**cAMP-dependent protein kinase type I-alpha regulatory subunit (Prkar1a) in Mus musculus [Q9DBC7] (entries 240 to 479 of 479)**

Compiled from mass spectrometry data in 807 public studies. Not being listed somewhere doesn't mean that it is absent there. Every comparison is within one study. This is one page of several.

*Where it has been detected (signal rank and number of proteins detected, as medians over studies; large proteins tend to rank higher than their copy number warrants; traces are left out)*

motor cortex — #960 of 2100 (1 study)
preMegE bone marrow progenitors — #1400 of 4200 (1 study)
forearm bone — #1700 of 6400 (1 study)
oocytes and preimplantation embryos — #1100 of 2600 (1 study)
N9 microglia — #1700 of 6300 (1 study)
AML12 cells — #1400 of 4100 (3 studies, 1200 to 1800)
kidney medullary cells — #1400 of 4200 (1 study)
cortical GFP-negative cells — #1400 of 3900 (2 studies, 990 to 1700)
urine — #970 of 2000 (1 study)
pelvis — #1700 of 6100 (1 study)
mammary tumor cells — #1100 of 2700 (1 study)
activated T cells — #1000 of 2300 (1 study)
blastocyst — #1400 of 4300 (4 studies, 1100 to 1900)
tendon — #1300 of 3600 (1 study)
RAW264.7 cells (Mus musculus with Streptococcus suis) — #1200 of 2800 (1 study)
kidney — #1700 of 5700 (21 studies, middle half 1300 to 2100)
renal proximal tubule cells — #1000 of 2000 (1 study)
neural progenitor cells — #1500 of 4600 (2 studies, 1300 to 1700)
skin — #1100 of 2600 (4 studies, 540 to 1500)
mini-oocytes — #1700 of 6000 (1 study)
primary neurons — #2100 of 9200 (1 study)
preCFU-E bone marrow progenitors — #1500 of 4400 (1 study)
cortical neurons — #1600 of 5200 (8 studies, middle half 820 to 2000)
adipose tissue — #1800 of 6500 (1 study)
cortico-hippocampal neurons — #1400 of 3800 (1 study)
ML-1 cells — #1900 of 7000 (1 study)
colon epithelium (Mus musculus with Citrobacter rodentium) — #1800 of 6300 (1 study)
liver — #1600 of 5000 (80 studies, middle half 1400 to 2000)
bone marrow — #1500 of 4400 (4 studies, 1100 to 2000)
RIL-175 cells — #1000 of 1900 (1 study)
Hoxb8-derived neutrophils — #1400 of 3900 (1 study)
cortical cultures (Mus musculus with Human alphaherpesvirus 1) — #1500 of 4100 (1 study)
subcutaneous white adipose tissue — #1800 of 6100 (3 studies, 1300 to 2000)
glomerulus — #1700 of 5100 (4 studies, 500 to 1900)
circle of Willis — #1500 of 4000 (1 study)
embryonic stem cells — #1700 of 5000 (24 studies, middle half 1500 to 2000)
subcutaneous adipose tissue — #1900 of 6200 (2 studies, 1700 to 2000)
muscle satellite cells — #1200 of 2700 (1 study)
LSK hematopoietic stem and progenitor cells — #940 of 1500 (1 study)
abscess interface (Mus musculus with Staphylococcus aureus) — #1100 of 2200 (1 study)
Hoxb8 progenitor cells — #1700 of 4800 (1 study)
gastruloids — #1700 of 5000 (1 study)
full-grown oocytes — #1400 of 3200 (2 studies, 690 to 2100)
intestinal crypts — #1500 of 3800 (2 studies, 1200 to 1900)
cortical cultures — #1600 of 4200 (1 study)
spinal cord stem cell cultures — #1700 of 4900 (1 study)
distal colon — #1900 of 6000 (1 study)
ileum — #1900 of 6100 (1 study)
cerebrospinal fluid — #1100 of 1900 (3 studies, 1000 to 1500)
aortic arch — #1100 of 1900 (2 studies)
gonadal adipose tissue — #2000 of 6400 (1 study)
proximal colon — #1900 of 5900 (1 study)
Paneth cells (Mus musculus with Salmonella enterica) — #1700 of 4600 (1 study)
pluripotent stem cells — #2200 of 7000 (1 study)
cerebral microvessels — #1300 of 2300 (1 study)
Paneth cells — #1800 of 4600 (1 study)
small intestine — #2100 of 6000 (2 studies, 1700 to 2400)
fetal liver HSPCs — #1700 of 3800 (1 study)
brown adipose tissue — #1900 of 4700 (8 studies, middle half 1500 to 1900)
hippocampal slice culture — #1100 of 1700 (1 study)
calvaria — #1800 of 4600 (1 study)
cortical neurons (Mus musculus with West Nile virus) — #1900 of 4800 (1 study)
kidney abscess (Mus musculus with Staphylococcus aureus) — #1300 of 2100 (1 study)
KP-1 cells — #1700 of 3600 (1 study)
hepatocytes — #2300 of 6600 (3 studies, 1700 to 3700)
reprogrammed hepatocytes — #1700 of 3800 (1 study)
reticulocytes — #1300 of 2000 (1 study)
morula — #1900 of 4300 (2 studies, 1100 to 2800)
MII oocytes — #2100 of 5200 (3 studies, 1200 to 2600)
CGR8 cells — #2300 of 6000 (1 study)
jejunum — #2200 of 5400 (3 studies, 1700 to 3100)
primary hepatocytes — #2100 of 4900 (2 studies, 2100 to 2200)
liver-recruited macrophages — #2100 of 4600 (1 study)
kidney tubules — #2400 of 6100 (2 studies, 2300 to 2500)
intestinal epithelial cells — #2700 of 7300 (1 study)
gastric epithelial cells — #2200 of 4400 (1 study)
colon epithelial cells — #2400 of 4700 (5 studies, 1400 to 3100)
intestinal organoids — #2500 of 5300 (2 studies)
1-cell embryo — #1700 of 2500 (1 study)
late 2-cell embryo — #2500 of 5200 (2 studies, 2100 to 2900)
late 1-cell embryo — #2600 of 5200 (2 studies, 2300 to 2900)
small intestine epithelium — #2500 of 4200 (2 studies, 2100 to 2900)
alveolar macrophages — #2700 of 4000 (1 study)

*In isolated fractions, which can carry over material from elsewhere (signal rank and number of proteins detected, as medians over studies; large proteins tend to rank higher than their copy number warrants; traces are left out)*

hepatic stellate cells, cytosol — #280 of 3100 (1 study)
GT1-7 cells, light organelle pellet — #310 of 3500 (1 study)
cerebellar neurons, axons — #200 of 1100 (1 study)
small intestinal epithelial cells, cytosol — #420 of 4900 (1 study)
brain microvessels, microvascular fragments — #590 of 9100 (1 study)
testis, 80S ribosomes — #230 of 1400 (1 study)
C2C12 cells, cytoplasm — #530 of 6900 (1 study)
bone marrow, cytoplasm — #570 of 7300 (1 study)
heart left ventricle, soluble fraction — #420 of 3800 (1 study)
GT1-7 cells, mitochondria — #400 of 3400 (1 study)
MIN6 cells, culture medium — #240 of 1100 (1 study)
lung, nuclear extract — #640 of 7400 (1 study)
mesothelial cells, cytosol — #500 of 4200 (1 study)
cerebral cortex, synaptoneurosomes — #730 of 8600 (1 study)
gastrocnemius muscle, soluble fraction — #550 of 4300 (1 study)
Melan-A cells, extracellular vesicles — #250 of 830 (1 study)
hippocampus, cytosol — #780 of 7800 (1 study)
cerebral cortex, cytosol — #810 of 8200 (1 study)
dermal microvascular endothelial cells, extracellular vesicles — #550 of 3300 (1 study)
primary myoblasts, cytoplasm — #600 of 3800 (1 study)
3T3-J2 fibroblasts, culture medium — #320 of 1100 (1 study)
B16-F10 cells, extracellular vesicles — #380 of 1300 (1 study)
cerebral cortex, synaptosomes — #830 of 6400 (2 studies, 790 to 880)
induced regulatory T cells, cell surface — #520 of 2400 (1 study)
heart, membranes — #760 of 4900 (1 study)
MC3T3-E1 cells, matrix vesicles — #460 of 1600 (1 study)
MC38 cells, culture medium — #490 of 1800 (1 study)
MH-S cells, extracellular vesicles — #770 of 4300 (1 study)
hepatic stellate cells, membranes — #770 of 3900 (1 study)
embryonic fibroblasts, cytoplasm — #560 of 2000 (1 study)
spinal cord, insoluble fraction — #800 of 3800 (1 study)
brain, nucleus — #720 of 3100 (1 study)
cortical neurons, membranes — #610 of 2100 (1 study)
brain, membranes — #850 of 4000 (2 studies, 720 to 970)
striatum, synaptosomes — #1200 of 7800 (1 study)
pancreatic cancer cells, culture medium — #710 of 2800 (1 study)
hippocampus, synaptosomes — #940 of 4900 (4 studies, 570 to 1400)
brain and spinal cord, myelin — #900 of 4400 (1 study)
bone marrow, membranes — #1300 of 8500 (1 study)
inferior colliculus, synaptosome-enriched P2 fraction — #960 of 4700 (1 study)
liver, post-nuclear supernatant — #890 of 3800 (1 study)
mesothelial cells, membranes — #1100 of 6000 (1 study)
gonadal white adipocytes, culture medium — #1300 of 6900 (1 study)
small intestinal epithelial cells, membranes — #1200 of 6400 (1 study)
bone marrow neutrophils, neutrophil extracellular traps — #1100 of 4600 (1 study)
cortical neuron soma, soma — #1300 of 5800 (1 study)
lung, extracellular vesicles — #1000 of 3600 (1 study)
kidney, nuclear extract — #1400 of 7200 (1 study)
retina, membranes — #1100 of 4200 (1 study)
T-cell blasts, exosomes — #1000 of 3500 (1 study)
liver, nuclear extract — #1600 of 6500 (1 study)
liver, cytoplasm — #1800 of 6600 (1 study)
embryonic stem cells, nucleus — #1900 of 6700 (1 study)

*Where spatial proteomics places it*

plasma membrane — E14TG2a cells
cytoplasm (UniProt gives cell membrane) — liver

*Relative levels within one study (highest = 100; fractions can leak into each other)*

glomerular endothelial cells 100, mesangial cells 80, podocytes 40
cerebellum 100, telencephalon 72, heart 32, liver 25, down to kidney 18
brain 100, liver 57, kidney 43
thymus 100, spleen 71, lung 9, kidney 1
blastocyst 100, MII oocytes 52, morula 52, 8-cell embryo 51, down to late 2-cell embryo 44
cultured microglia 100, BV-2 cells 44, microglia 38
brain 100, liver 63, kidney 53
heart 100, brain 66, skeletal muscle 44, lung 42, down to liver 22
fractions of neural stem cells: cytosol 100, whole 57, nucleus 16
fractions of 4T1 cells: blebbisomes 100, large extracellular vesicles 95, small extracellular vesicles 63, motile vesicles 49, down to 2800 g pellet 41

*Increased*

low-quality vs standard-quality feeder layer, medium at 16 h, in conditioned medium of lethally irradiated mouse 3T3-J2 fibroblast feeder cells: 1.5× (n=3)
trametinib plus nintedanib (3 days) vs untreated, in secreted proteins in concentrated culture supernatant of mouse 9091 pancreatic cancer cells: 1.9× (n=3)
trametinib plus nintedanib (7 days) vs untreated, in secreted proteins in concentrated culture supernatant of mouse 9091 pancreatic cancer cells: 1.7× (n=3)
high-fat diet vs normal chow diet, in interscapular brown adipose tissue of mice: 1.4× (n=4)
Igf2 GGCT motif deletion vs wild type, in C2C12 mouse myoblast cell lysates: 3.7×
Atg16l1 knockout (tamoxifen) vs wild type (ethanol), in primary cortico-hippocampal neurons from Atg16l1flox:CAG-CreTmx mice cultured in vitro: 3.5× (n=3)
8 weeks high-fat diet vs 8 weeks regular chow, in epididymal visceral white adipose tissue of mice: 4.9× (n=5)
4 weeks high-fat diet then 4 weeks chow vs 8 weeks regular chow, in epididymal visceral white adipose tissue of mice: 7.5× (n=5)
Elp3 knockout vs control, both with 50 nM rapamycin, in mouse EPP2 pancreatic cancer cells with doxycycline-induced Cas9: 1.5× (n=5)
48 h vs 0 h, in mouse embryonic stem cell-derived gastruloids: 1.6× (n=3)
72 h vs 0 h, in mouse embryonic stem cell-derived gastruloids: 1.8× (n=3)
96 h vs 0 h, in mouse embryonic stem cell-derived gastruloids: 1.5× (n=3)
120 h vs 0 h, in mouse embryonic stem cell-derived gastruloids: 1.5× (n=3)
Bud23 knockout (Mck-Cre) vs Cre-negative littermate control, in hearts of 26-day-old Bud23 fl/fl mice: 2.1× (n=3)
cardiac-specific Cox10 knockout vs wild type, in heart of young mice: 1.7× (n=5)
6-AN/Cys@ZIF-8 (24 h) vs untreated, in mouse Hepa1-6 hepatoma cells: 2× (n=4)
hepatocyte-specific HyD-LIR-Venus expression (Alb-Cre) vs HyD-LIR flox/flox control without Cre, in livers of 5-week-old HyD-LIR flox/flox mice: 3×
hepatocyte-specific Atg7 knockout vs control, in cytoplasmic fraction of livers from 3-month-old C57BL/6 mice: 7×
hepatocyte Atg7 knockout with p62 S351A vs control, in cytoplasmic fraction of livers from 3-month-old C57BL/6 mice: 5×
hepatocyte Atg7 knockout with p62 T352A vs control, in cytoplasmic fraction of livers from 3-month-old C57BL/6 mice: 3.8×
32 °C vs 37 °C, both in 350 mOsm/l medium, in quiescent primary lung fibroblasts from mice, grown to confluence in culture: 1.4× (n=2)
IL-4 and IL-33 vs untreated, in cultured primary mouse mast cells: 1.7× (n=4)
IgE, IL-4 and IL-33 vs untreated, in cultured primary mouse mast cells: 1.8× (n=4)
day 21 vs day 7 of osteogenic differentiation, in matrix vesicles isolated from extracellular matrix of MC3T3-E1 mouse osteoblast cultures: 1.4× (n=3)
Ndufs4 knockout vs non-targeting control, in allograft tumors of mouse melanoma cells grown in C57BL/6 mice: 1.4× (n=4)
4F mini-oocytes (day 21) vs in vivo fully grown oocytes, in oocyte-like cells (mini-oocytes) induced in culture from mouse embryonic stem cells vs fully grown oocytes collected from ovaries of mice: 1.8× (n=3)
beta-cell Atg7 knockout vs littermate control, in islets of Langerhans from young adult mice: 2.7× (n=3)
old vs young, in back skin of mice: 1.7× (n=4)
early diplotene vs late pachytene spermatocytes, in sorted male germ cells from mouse testis: 1.6× (n=3)
4 weeks vs 1 week of age, in spleen of C57BL/6J mice: 1.5× (n=10)

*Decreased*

Lactobacillus reuteri lysate vs untreated, day 8 of differentiation, in 3T3-L1 adipocytes differentiated in culture: 1.7× (n=4)
LPS + IL-4 stimulation vs naive, in primary B cells from mouse lymph nodes, activated in culture: 2.6× (n=3)
LPS and IL-4 (24 h) vs naive, in CD19+ B cells sorted from lymph nodes of adult C57BL/6 mice: 2× (n=3)
anti-CD40 + IL-4 (40 h) vs naive, in B cells purified from lymph nodes of adult C57BL/6 mice: 2.1× (n=3)
anti-IgM (40 h) vs naive, in B cells purified from lymph nodes of adult C57BL/6 mice: 2× (n=3)
anti-IgM + anti-CD40 (40 h) vs naive, in B cells purified from lymph nodes of adult C57BL/6 mice: 2.7× (n=3)
anti-IgM + anti-CD40 + IL-4 (40 h) vs naive, in B cells purified from lymph nodes of adult C57BL/6 mice: 2.7× (n=3)
anti-IgM + IL-4 (40 h) vs naive, in B cells purified from lymph nodes of adult C57BL/6 mice: 2.8× (n=3)
Compound 27 Elovl1 inhibitor (7 days) vs vehicle, in membrane fraction of bone marrow cells from INR leukemic mice co-cultured with bone marrow endothelial cells: 2.2× (n=3)
CD3/CD28 activation for 24 h vs non-stimulated, empty vector, in primary CD4+ T cells from mice transduced with an empty vector: 1.6× (n=4)
CD3/CD28 activation for 48 h vs non-stimulated, empty vector, in primary CD4+ T cells from mice transduced with an empty vector: 2.1× (n=4)
CD3/CD28 stimulation for 48 h vs not stimulated, Foxk1 knockout, in CD8+ T cells from wild-type mice: 2.5× (n=4)
LPS (24 h) vs untreated, in MARCKS knockout cells, in immortalized mouse macrophages with CRISPR MARCKS knockout: 1.6× (n=3)
wild-type Citrobacter rodentium infection vs uninfected, in intestinal epithelial cells isolated from the colon of mice: 1.3× (n=2)
4 weeks vs 1 week of age, in kidney of C57BL/6J mice: 1.6× (n=10)
K6W-Ub transgenic vs wild type, at postnatal day 1, in whole lenses of postnatal day 1 C57BL/6J mice: 1.3× (n=3)
p62 T352A knock-in vs p62 wild type, both with hepatocyte Atg7 knockout, in cytoplasmic fraction of livers from 3-month-old C57BL/6 mice: 1.9×
long-acting glucagon analogue vs vehicle, chow diet, in liver of mice: 2.1× (n=4)
450 mOsm/l medium vs 350 mOsm/l control, both at 37 °C, in quiescent primary lung fibroblasts from mice, grown to confluence in culture: 1.4× (n=2)
tirapazamine-resistant subline (kept in 5 µM tirapazamine) vs parental line, in mouse MH22a hepatoma cells: 1.9× (n=3)
monocytic MDSC vs TAM, in purified monocytic myeloid-derived suppressor cells differentiated ex vivo from bone marrow of C57BL/6 mice vs ex vivo differentiated bone marrow-derived myeloid cells of C57BL/6 mice cultured in B16F0-MCSF conditioned medium: 2.2× (n=3)
24 h activation with anti-CD3/CD28 vs resting, young mice, in naive CD4+ T cells purified from spleens of mice: 1.6× (n=3)
valinomycin with oleic acid vs valinomycin alone, in mouse NIH-3T3 fibroblasts: 4.9× (n=3)
human aromatase overexpression (AROM+) vs wild type, in testis of 11-month-old male mice: 1.5× (n=3)
Mov10l1 conditional knockout vs littermate control, in testes of adult mice: 1.9× (n=5)
pathogenic Th2 (TSLP + anti-GITR) vs classical Th2 polarisation, in HDAC1 knockout cells, in in vitro polarised CD4+ T cells from spleen and lymph nodes of mice: 1.4× (n=4)

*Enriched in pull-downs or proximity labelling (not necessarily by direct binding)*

FLAG-Eif4a2 PTC pull-down vs empty FLAG vector, in anti-FLAG pull-downs from Eif4a2-knockout mouse embryonic stem cells: 14× (n=3)
TMEM192-3xHA anti-HA LysoIP vs untagged background, cells expressing human APOE3, in anti-HA lysosome immunoprecipitates from mouse Neuro-2a neuroblastoma cells: 13× (n=3)
wild-type Cplx4 peptide pull-down vs SNARE-binding-deficient mutant Cplx4 peptide pull-down, in Cplx4 peptide affinity purifications from detergent extracts of adult mouse retina: 2× (n=6, technical repeats)
FLAG knock-in pull-down vs control pull-down, in anti-FLAG pull-downs from testis of adult mice: 9.4× (n=2)

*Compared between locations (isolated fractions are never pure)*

MoVes vs large EVs, in extracellular vesicles from mouse 4T1 breast cancer cells: 2.3× lower (n=3)
GFP-positive interneurons vs GFP-negative cells, both from sham mice, in Mus musculus: 2.6× lower (n=6)
cTECs vs mTECs, in Mus musculus: 1.4× higher (n=3)
kidney vs brain, in Mus musculus: 2.3× lower (n=2)
kidney vs brain, in Mus musculus: 1.9× lower (n=2)
abscess vs cortex, 4 days post infection, in Mus musculus: quantified only in Abscess 4 dpi (n=3)
left atrium vs left ventricle, in heart tissue of mice: 1.7× lower (n=3)
liver vs brain, in Mus musculus: 1.8× lower (n=2)
liver vs brain, in Mus musculus: 1.6× lower (n=2)
lung vs kidney, in Mus musculus: 7.5× higher (n=3)
lung vs liver, ZT7, in Mus musculus nuclear extract: 3.3× higher (n=3)
lung vs liver, ZT10, in Mus musculus nuclear extract: 2.3× higher (n=3)
nucleus vs whole cell input, in mouse neural stem cells: 3.4× lower (n=4)
nucleus vs cytosol, in mouse neural stem cells: 6.2× lower (n=4)
sorted mast cells vs total peritoneal exudate cells, in Mus musculus: 8.7× higher (n=6)
podocytes vs endothelial cells, in Mus musculus: 2.5× lower (n=5)
epithelial cell-enriched fraction vs whole jejunum tissue, in Mus musculus: 1.6× lower (n=9)
telencephalon vs cerebellum, in Mus musculus: 1.4× lower (n=4)

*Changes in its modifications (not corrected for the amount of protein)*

S77 phosphorylation (Q9DBC7): chronic insulin vs untreated, both insulin-stimulated, in mouse 3T3-L1 adipocytes differentiated in culture: 1.6× higher (n=4)
S77 phosphorylation (Q9DBC7): chronic insulin vs untreated, both unstimulated, in mouse 3T3-L1 adipocytes differentiated in culture: 1.9× higher (n=4)
S77 phosphorylation (Q9DBC7): JAK2 V617F vs wild-type JAK2, both untreated, in mouse Ba/F3 pro-B cells expressing JAK2: 4.3× higher (n=4)
S77 phosphorylation (Q9DBC7): Ybx1 shRNA knockdown vs non-targeting shRNA, in mouse Ba/F3 pro-B cells expressing JAK2 V617F: 1.7× lower (n=4)
S77 phosphorylation (Q9DBC7): 1-NM-PP1 vs DMSO pretreatment, both with 4OHT induction, in Erk1-knockout, Erk2-null mouse embryonic stem cells expressing analogue-sensitive Erk2 Q103A and inducible cRAF-ErT2: 1.8× lower (n=3)
S77 phosphorylation (Q9DBC7): 450 mOsm/l medium vs 350 mOsm/l control, both at 37 °C, in quiescent primary lung fibroblasts from mice, grown to confluence in culture: 1.9× lower (n=2)
S83 phosphorylation (Q9DBC7): chronic insulin vs untreated, both insulin-stimulated, in mouse 3T3-L1 adipocytes differentiated in culture: 1.6× higher (n=4)
S83 phosphorylation (Q9DBC7): EPO vs untreated, wild-type JAK2, in mouse Ba/F3 pro-B cells expressing JAK2: 2.2× higher (n=4)
S83 phosphorylation (Q9DBC7): Ybx1 shRNA knockdown vs non-targeting shRNA, in mouse Ba/F3 pro-B cells expressing JAK2 V617F: 1.6× lower (n=4)
S83 phosphorylation (Q9DBC7): 1 h of epiblast-like cell induction vs untreated, in mouse embryonic stem cells (E14TG2a) differentiated towards epiblast-like cells: 3.8× higher (n=4)
S83 phosphorylation (Q9DBC7): 72 h of epiblast-like cell induction vs untreated, in mouse embryonic stem cells (E14TG2a) differentiated towards epiblast-like cells: 2.9× higher (n=4)
S83 phosphorylation (Q9DBC7): long-acting glucagon analogue vs vehicle, chow diet, in liver of mice: 1.6× lower (n=4)
S83 phosphorylation (Q9DBC7): 450 mOsm/l medium vs 350 mOsm/l control, both at 37 °C, in quiescent primary lung fibroblasts from mice, grown to confluence in culture: 1.4× lower (n=2)
S83 phosphorylation (Q9DBC7): 32 °C vs 37 °C, both in 350 mOsm/l medium, in quiescent primary lung fibroblasts from mice, grown to confluence in culture: 1.8× higher (n=2)